**Felis catus Vitamin K-dependent protein S (PROS1)**

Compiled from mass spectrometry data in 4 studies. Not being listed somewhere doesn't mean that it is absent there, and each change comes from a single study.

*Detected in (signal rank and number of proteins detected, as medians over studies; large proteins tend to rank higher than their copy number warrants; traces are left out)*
blood serum: rank 69 of 860 (2 studies, 59 to 79)
connective tissue: rank 520 of 1800 (1 study)
renal medulla: rank 1200 of 2400 (1 study)